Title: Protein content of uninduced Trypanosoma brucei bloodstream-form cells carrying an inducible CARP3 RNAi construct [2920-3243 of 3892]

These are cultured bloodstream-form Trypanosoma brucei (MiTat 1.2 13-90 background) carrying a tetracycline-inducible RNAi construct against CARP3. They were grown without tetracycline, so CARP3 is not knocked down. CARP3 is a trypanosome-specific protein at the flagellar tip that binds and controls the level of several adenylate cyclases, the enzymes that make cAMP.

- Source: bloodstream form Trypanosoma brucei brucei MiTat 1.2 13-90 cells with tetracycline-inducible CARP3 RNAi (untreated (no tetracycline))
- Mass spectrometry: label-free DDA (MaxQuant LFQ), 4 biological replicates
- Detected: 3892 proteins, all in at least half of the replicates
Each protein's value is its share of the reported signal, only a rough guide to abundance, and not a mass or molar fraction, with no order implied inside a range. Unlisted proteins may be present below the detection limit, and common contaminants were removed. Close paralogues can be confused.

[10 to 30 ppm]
symbol,protein
ELO2,Fatty acid elongase 2
Tb927.1.2190,"Raptor N-terminal CASPase like domain containing protein, putative"
Tb927.1.4760,"Vacuolar sorting protein 39 domain 1/Vacuolar sorting protein 39 domain 2, putative"
Tb927.1.5030,"leucine-rich repeat protein (LRRP), putative"
Tb927.1.5110,"expression site-associated gene 11 (ESAG11) protein, putative"
Tb927.1.780,leucine-rich repeat-containing protein
Tb927.10.10420,"monothiol glutaredoxin, putative"
Tb927.10.13470,"PA26 p53-induced protein (sestrin), putative"
Tb927.10.15200,"Predicted coiled-coil domain-containing protein (DUF2360), putative"
Tb927.10.15380,"U3 snoRNA-associated protein UTP11, putative"
Tb927.10.1740,"hypothetical protein, conserved"
Tb927.10.2540,"adenylate kinase, putative"
Tb927.10.2780,DNA-directed RNA polymerase III subunit C1
Tb927.10.3090,"hypothetical protein, conserved"
Tb927.10.3340,"CMGC/MAPK protein kinase, putative"
Tb927.10.3750,"Endonuclease/Exonuclease/phosphatase family, putative"
Tb927.10.5930,"NEK family Serine/threonine-protein kinase, putative"
Tb927.10.6160,"Sec34-like family, putative"
Tb927.10.7190,"D-tyrosyl-tRNA deacylase, putative"
Tb927.10.7960,"hypothetical protein, conserved"
Tb927.10.8960,"hypothetical protein, conserved"
Tb927.11.10080,"LSU ribosomal protein, mitochondrial, putative"
Tb927.11.10270,"Golgi SNAP receptor complex member 1, putative"
Tb927.11.10580,"COG (conserved oligomeric Golgi) complex component, COG2/Domain of unknown function (DUF3510), putative"
Tb927.11.11940,"protein phosphatase 2A, putative"
Tb927.11.1200,"hypothetical protein, conserved"
Tb927.11.12440,"Plus-3 domain/Zinc finger, C3HC4 type (RING finger), putative"
Tb927.11.13700,Basal body protein
Tb927.11.15690,"U5 snRNP-associated 102 kDa protein, putative"
Tb927.11.15940,"hypothetical protein, conserved"
Tb927.11.3540,"hypothetical protein, conserved"
Tb927.11.4400,"hypothetical protein, conserved"
Tb927.11.7410,"MSP-A, putative"
Tb927.11.7430,"hypothetical protein, conserved"
Tb927.11.8080,"btb/poz domain containing protein, putative"
Tb927.11.8800,"hypothetical protein, conserved"
Tb927.11.8870,"DEAD-box ATP-dependent RNA helicase, mitochondrial"
Tb927.11.9140,Guide RNA binding complex protein 7
Tb927.11.9580,"hypothetical protein, conserved"
Tb927.2.1820,"CAMK/CAMKL family protein kinase, putative"
Tb927.2.2430,"casein kinase II, alpha chain"
Tb927.2.4980,"EMG1/NEP1 methyltransferase, putative"
Tb927.2.4990,"hypothetical protein, conserved"
Tb927.3.4600,"hypothetical protein, conserved"
Tb927.3.5350,"hypothetical protein, conserved"
Tb927.3.5610,Mitochondrial ribosomal protein L3
Tb927.4.1170,"ankyrin, putative"
Tb927.4.2540,"Neural precursor cell-expressed, developmently downregulated 8"
Tb927.4.3150,"hypothetical protein, conserved"
Tb927.4.4050,glycosomal transporter (GAT1)
Tb927.4.4070,"mevalonate kinase, putative"
Tb927.4.5040,dihydrolipoamide dehydrogenase
Tb927.5.1670,"hypothetical protein, conserved"
Tb927.5.2130,"Lariat debranching enzyme, C-terminal domain containing protein, putative"
Tb927.5.2280,"acetyltransferase, putative"
Tb927.5.3110,Mitochondrial ribosomal protein L49
Tb927.5.3650,"hypothetical protein, conserved"
Tb927.5.530,"hypothetical protein, conserved"
Tb927.6.1280,"translation initiation factor EIF-2b alpha subunit, putative"
Tb927.6.1580,"polynucleotide kinase 3-phosphatase, putative"
Tb927.6.2490,succinate dehydrogenase subunit 7
Tb927.6.3130,"queuine tRNA-ribosyltransferase, putative"
Tb927.6.670,exosome complex component RRP45
Tb927.7.1460,"hypothetical protein, conserved"
Tb927.7.1580,"Vps52 / Sac2 family, putative"
Tb927.7.3490,"synaptojanin, putative"
Tb927.7.3870,"hypothetical protein, conserved"
Tb927.7.5640,"G-patch domain containing protein, putative"
Tb927.7.590,"hypothetical protein, conserved"
Tb927.7.6270,"peptidase t, putative"
Tb927.7.7300,"ATP-dependent DEAD/H RNA helicase, putative"
Tb927.8.1810,"serine peptidase, Clan S-, family S54, putative"
Tb927.8.3810,"hypothetical protein, conserved"
Tb927.8.3880,"hypothetical protein, conserved"
Tb927.8.5400,"hypothetical protein, conserved"
Tb927.8.5530,"COP9 signalosome complex subunit 5, putative"
Tb927.8.5710,"recombination initiation protein NBS1, putative"
Tb927.8.620,
Tb927.8.6850,"Zinc finger, C3HC4 type (RING finger)/EF-hand domain pair, putative"
Tb927.8.7220,tousled-like kinase II
Tb927.8.7530,"3,2-trans-enoyl-CoA isomerase, mitochondrial precursor, putative"
Tb927.9.12800,"hypothetical protein, conserved"
Tb927.9.2060,"ADP-ribosylation factor family, putative"
Tb927.9.2400,"hypothetical protein, conserved"
Tb927.9.6870,"RNA-binding protein, putative"
Tb927.9.7190,"Trans-2-enoyl-ACP reductase 1, putative"
Tb927.9.7250,"hypothetical protein, conserved"
Tb927.9.7650,"ADP-ribosylation factor, putative"
Tb927.9.8810,"hypothetical protein, conserved"

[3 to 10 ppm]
symbol,protein
Tb11.01.6241,"expression site-associated gene (ESAG) protein, putative"
Tb11.v5.0468,"alpha tubulin, putative"
Tb11.v5.0487,"Programmed cell death protein 2, C-terminal putative domain containing protein, putative"
Tb11.v5.0520,"acetyltransferase, putative"
Tb11.v5.0775,"methyltransferase domain containing protein, putative"
Tb927.1.1100,Basal body protein
Tb927.1.1400,"Overproducer of inositol protein 10 homolog, putative"
Tb927.1.1550,"tubulin-tyrosine ligase, putative"
Tb927.1.4040,MINDY4 N-terminal dimerisation domain-containing protein
TB927.1.640,BRCA2 OB1 domain-containing protein
Tb927.10.10160,Kinetoplast polyadenylation factor 4
Tb927.10.10620,"hypothetical protein, conserved"
Tb927.10.10720,"Tetraspanin family, putative"
Tb927.10.10740,"hypothetical protein, conserved"
Tb927.10.10780,"hypothetical protein, conserved"
Tb927.10.11170,"hypothetical protein, conserved"
Tb927.10.11210,"hypothetical protein, conserved"
Tb927.10.1140,epsilon tubulin
Tb927.10.11580,predicted WD40 repeat protein
Tb927.10.11810,"hypothetical protein, conserved"
Tb927.10.11890,"hypothetical protein, conserved"
Tb927.10.11950,"hypothetical protein, conserved"
Tb927.10.12100,RNA-binding protein 7B
Tb927.10.12470,"hypothetical protein, conserved"
Tb927.10.12970,"AN1-like zinc finger, putative"
Tb927.10.1310,"Domain of unknown function (DUF4042), putative"
Tb927.10.13370,"dynein light chain Tctex-type, putative"
Tb927.10.13840,"Domain of unknown function (DUF4475), putative"
Tb927.10.13850,"ATP12 chaperone protein, putative"
Tb927.10.13880,"hypothetical protein, conserved"
Tb927.10.13930,"phosphatidic acid phosphatase, putative"
Tb927.10.14310,"hypothetical protein, conserved"
Tb927.10.15730,"SPRY domain/Ankyrin repeats (3 copies), putative"
Tb927.10.15940,"cation transporter, putative"
Tb927.10.15960,"hypothetical protein, conserved"
Tb927.10.2080,"hypothetical protein, conserved"
Tb927.10.2410,"MSP-C, putative"
Tb927.10.2610,"Domain of unknown function (DUF1935), putative"
Tb927.10.3000,"Orofaciodigital syndrome 1-like protein, putative"
Tb927.10.330,"hypothetical protein, conserved"
Tb927.10.3350,"major facilitator superfamily, putative"
Tb927.10.360,"hypothetical protein, conserved"
Tb927.10.3780,"hypothetical protein, conserved"
Tb927.10.380,kinetoplast ribosomal PPR-repeat containing protein 5
Tb927.10.4790,"hypothetical protein, conserved"
Tb927.10.5540,"hypothetical protein, conserved"
Tb927.10.630,"hypothetical protein, conserved"
Tb927.10.6700,Kinetochore interacting protein 3
Tb927.10.7280,"pre-mRNA splicing factor ATP-dependent RNA helicase, putative"
Tb927.10.7450,Ribosomal RNA processing protein 41A
Tb927.10.7490,"cullin 2, putative"
Tb927.10.7580,"hypothetical protein, conserved"
Tb927.10.7710,"40S ribosomal protein S8, putative"
Tb927.10.7800,"cop9 signalosome complex subunit, putative"
Tb927.10.7860,"hypothetical protein, conserved"
Tb927.10.8090,"hypothetical protein, conserved"
Tb927.10.8330,"S. cerevisiae PSP1 homologue, putative"
Tb927.10.8590,flagellum transition zone component
Tb927.10.8600,"Vps54-like protein, putative"
Tb927.10.8920,"ras-like small GTPase, putative"
Tb927.10.9130,"pre-mRNA splicing factor ATP-dependent RNA helicase, putative"
Tb927.10.970,"Tetratricopeptide repeat, putative"
Tb927.10.9990,"non-canonical purine NTP pyrophosphatase, RdgB/HAM1 family, putative"
Tb927.11.1010,"chaperone protein DnaJ, putative"
Tb927.11.1030,kinetoplastid kinetochore protein 7
Tb927.11.10350,"hypothetical protein, conserved"
Tb927.11.10420,"DNA-directed RNA polymerase I subunit, putative"
Tb927.11.1050,"ribosome production factor 1, putative"
Tb927.11.10960,"2OG-Fe(II) oxygenase superfamily, putative"
Tb927.11.11300,"hypothetical protein, conserved"
Tb927.11.11340,gamma-tubulin complex component 3
Tb927.11.11860,"leucine-rich repeat protein (LRRP), putative"
Tb927.11.12030,"hypothetical protein, conserved"
Tb927.11.12110,"RNA helicase, putative"
Tb927.11.12360,"ankyrin repeat protein, putative"
Tb927.11.12490,"hypothetical protein, conserved"
Tb927.11.12670,"Methyltransferase TYW3, putative"
Tb927.11.12910,"prefoldin subunit, putative"
Tb927.11.1300,"UBA/TS-N domain containing protein, putative"
Tb927.11.13490,"hypothetical protein, conserved"
Tb927.11.13980,Outer row dynein-assembly protein 7
Tb927.11.14450,"hypothetical protein, conserved"
Tb927.11.14610,"procyclin-associated gene 4 (PAG4) protein, putative"
Tb927.11.15350,"RNA-binding protein, putative"
Tb927.11.15450,Basal body protein
Tb927.11.15460,"ATP-dependent DEAD/H RNA helicase, putative"
Tb927.11.15630,"NOL1/NOP2/sun family, putative"
Tb927.11.1600,"tatD related deoxyribonuclease, putative"
Tb927.11.16120,"hypothetical protein, conserved"
Tb927.11.16150,"tubulin binding cofactor A, putative"
Tb927.11.16490,Methyltransferase-associated protein
Tb927.11.16690,Voltage-gated Chloride channel Like 3
Tb927.11.1770,"hypothetical protein, conserved"
Tb927.11.2110,"Snf7, putative"
Tb927.11.2600,"hypothetical protein, conserved"
Tb927.11.2630,"diphthamide biosynthesis enzyme Dph1/Dph2 domain containing protein, putative"
Tb927.11.2640,Nucleolar protein 53
Tb927.11.2830,"hypothetical protein, conserved"
Tb927.11.3430,"hypothetical protein, conserved"
Tb927.11.3860,"hypothetical protein, conserved"
Tb927.11.4740,"paraflagellar rod component, putative"
Tb927.11.4960,"transcription elongation factor s-II, putative"
Tb927.11.4970,predicted WD40 repeat protein
Tb927.11.6830,"Domain of unknown function(DUF2779), putative"
Tb927.11.6840,"hypothetical protein, conserved"
Tb927.11.7440,"hypothetical protein, conserved"
Tb927.11.7475,"AN1-like Zinc finger containing protein, putative"
Tb927.11.7670,"Cornifin (SPRR) family, putative"
Tb927.11.770,"hypothetical protein, conserved"
Tb927.11.8350,"katanin p60 ATPase containing subunit A, putative"
Tb927.11.870,mitochondrial ribosomal protein l23
Tb927.11.8750,"hypothetical protein, conserved"
Tb927.11.9300,"Domain of unknown function (DUF3342), putative"
Tb927.11.9450,"cyclophilin type peptidyl-prolyl cis-trans isomerase, putative"
Tb927.11.9540,"hypothetical protein, conserved"
Tb927.2.1180,"retrotransposon hot spot protein 3 (RHS3), putative"
Tb927.2.2090,SUMO-interacting motif-containing protein
Tb927.2.2270,"hypothetical protein, conserved"
Tb927.2.2990,"hypothetical protein, conserved"
Tb927.2.3480,"transcription elongation factor s-II, putative"
Tb927.2.380,"retrotransposon hot spot protein 2 (RHS2), putative"
Tb927.2.5040,"MORN repeat, putative"
Tb927.3.1170,"TAP42-like family, putative"
Tb927.3.1630,"casein kinase 1, putative"
Tb927.3.1760,"chaperone protein DnaJ, putative"
Tb927.3.1910,"Histone RNA hairpin-binding protein RNA-binding domain containing protein, putative"
Tb927.3.2340,Peroxisome biogenesis protein 2
Tb927.3.2430,"Alsin, putative"
Tb927.3.2750,"hypothetical protein, conserved"
Tb927.3.2830,"brix domain containing protein, putative"
Tb927.3.3360,"acyltransferase, putative"
Tb927.3.3460,"succinate dehydrogenase flavoprotein subunit, putative"
Tb927.3.3520,Present in the outer mitochondrial membrane proteome 25
Tb927.3.4410,"pre-RNA processing PIH1/Nop17, putative"
Tb927.3.4640,"VIT family, putative"
Tb927.3.5150,"exonuclease, putative"
Tb927.4.1150,"hypothetical protein, conserved"
Tb927.4.1290,"hypothetical protein, conserved"
Tb927.4.1900,"Methyltransferase domain/Methyltransferase involved in Williams-Beuren syndrome, putative"
Tb927.4.2020,"AP-3 complex subunit mu, putative"
Tb927.4.2400,"hypothetical protein, conserved"
Tb927.4.2430,"Endonuclease/Exonuclease/phosphatase family, putative"
Tb927.4.2820,"hypothetical protein, conserved"
Tb927.4.3480,hypothetical protein
Tb927.4.4440,adenylyl cyclase
Tb927.4.4610,"LSU ribosomal protein, mitochondrial, putative"
Tb927.4.4740,"Sphingosine N-acyltransferase, putative"
Tb927.4.4750,"hypothetical protein, conserved"
Tb927.4.640,"GRIP domain containing protein, putative"
Tb927.4.690,"geranylgeranyl transferase type II beta subunit, putative"
Tb927.4.720,"hypothetical protein, conserved"
Tb927.4.890,small nuclear ribonucleoprotein sm d3
Tb927.4.960,"WD domain, G-beta repeat, putative"
Tb927.5.1200,exosome complex component CSL4
Tb927.5.1340,"pre-mRNA splicing factor, putative"
Tb927.5.1390,64 kDa invariant surface glycoprotein
Tb927.5.1760,"Isoprenylcysteine alpha-carbonyl methylesterase, putative"
Tb927.5.2060,Cell division cycle 5-like protein
Tb927.5.2430,"membrane transporter protein, putative"
Tb927.5.2690,"inositol-1(or 4)-monophosphatase 1, putative"
Tb927.5.2750,"Alpha/beta hydrolase family, putative"
Tb927.5.3310,"hypothetical protein, conserved"
Tb927.5.350,"75 kDa invariant surface glycoprotein, putative"
Tb927.5.3600,"ATP-dependent DEAD/H RNA helicase, putative"
Tb927.5.4030,U6 snRNA-associated Sm-like protein LSm7p
Tb927.5.4450,Uncharacterized protein
Tb927.5.4600,"expression site-associated gene 3 (ESAG3) protein, putative"
Tb927.5.940,"NADH-dependent fumarate reductase, putative"
Tb927.6.160,"retrotransposon hot spot protein 1 (RHS1), putative"
Tb927.6.2850,"ESAG8-associated protein, putative"
Tb927.6.3070,"hypothetical protein, conserved"
Tb927.6.3510,"tRNA modification enzyme, putative"
Tb927.6.3780,"E3 ubiquitin-protein ligase, putative"
Tb927.6.3930,"LSU ribosomal protein, mitochondrial, putative"
Tb927.6.4070,"hypothetical protein, conserved"
Tb927.6.4640,"hypothetical protein, conserved"
Tb927.6.4760,"T-complex protein 11, putative"
Tb927.7.1400,Tripartite Attachment Complex Protein 60
Tb927.7.1880,"zinc finger protein, putative"
Tb927.7.2080,cap guanylyltransferase-methyltransferase 1
Tb927.7.2110,kinetoplastid kinetochore protein 11
Tb927.7.2200,mitochondrial import inner membrane translocase subunit tim9
Tb927.7.2320,"cyclic nucleotide-binding domain containing protein, putative"
Tb927.7.3970,"hypothetical protein, conserved"
Tb927.7.4130,"hypothetical protein, conserved"
Tb927.7.4190,"zinc finger domain, LSD1 subclass, putative"
Tb927.7.4490,"hypothetical protein, conserved"
Tb927.7.4680,"hypothetical protein, conserved"
Tb927.7.5140,"hypothetical protein, conserved"
Tb927.7.5460,exosome-associated protein 3
Tb927.7.660,"Cupin-like domain containing protein, putative"
Tb927.7.6680,"STE/STE11 serine/threonine-protein kinase, putative"
Tb927.7.730,Component of motile flagella 49
Tb927.7.7400,Basal body protein
Tb927.8.1250,"Sel1 repeat, putative"
Tb927.8.2040,"Domain of unknown function (DUF1767), putative"
Tb927.8.2810,5-3 exoribonuclease C
Tb927.8.3000,"hypothetical protein, conserved"
Tb927.8.3020,"hypothetical protein, conserved"
Tb927.8.3680,kinetoplastid kinetochore protein 4
Tb927.8.3860,cytosolic iron-sulfur protein assembly 1
Tb927.8.3980,"hypothetical protein, conserved"
Tb927.8.4250,"NADH dehydrogenase (ubiquinone) 1 alpha subcomplex subunit, putative"
Tb927.8.4510,Nucleoside diphosphate kinase 4
Tb927.8.4940,"hypothetical protein, conserved"
Tb927.8.5080,"fatty-acid amide hydrolase, putative"
Tb927.8.560,"hypothetical protein, conserved"
Tb927.8.5640,putative succinate dehydrogenase subunit
Tb927.8.5720,tRNA (guanine(37)-N1)-methyltransferase
Tb927.8.590,"carnitine O-palmitoyltransferase, putative"
Tb927.8.6360,"SPRY domain containing protein, putative"
Tb927.8.6380,"hypothetical protein, conserved"
Tb927.8.7440,"lipase, putative"
Tb927.8.7700,"amino acid transporter, putative"
Tb927.8.8020,"monoglyceride lipase, putative"
Tb927.8.8140,"small GTP-binding rab protein, putative"
Tb927.9.10710,hsp70 subfamily B suppressor 1
Tb927.9.11250,predicted WD40 repeat protein
Tb927.9.11870,"zinc finger protein, putative"
Tb927.9.12770,Kinetoplast polyadenylation factor 3
Tb927.9.13050,"hypothetical protein, conserved"
Tb927.9.13540,"hypothetical protein, conserved"
Tb927.9.1390,"CSL zinc finger, putative"
Tb927.9.15010,"NADH dehydrogenase (ubiquinone) 1 beta subcomplex subunit, putative"
Tb927.9.3000,cytidine deaminase
Tb927.9.3560,"hypothetical protein, conserved"
Tb927.9.5300,kinetoplast ribosomal PPR-repeat containing protein 16
Tb927.9.7170,Mitochondrial ribosomal protein L47
Tb927.9.7540,"cysteine peptidase, Clan CA, family C2, putative"
Tb927.9.7700,"palmitoyl acyltransferase 1, putative"
Tb927.9.9080,Present in the outer mitochondrial membrane proteome 5
Tb927.9.9140,"hypothetical protein, conserved"
Tb927.9.9220,ribonuclease P
Tb927.9.9970,Small nuclear RNA gene activation protein (SNAP) 50
ZC3H20/ZCH321,RNA-binding protein ZC3H20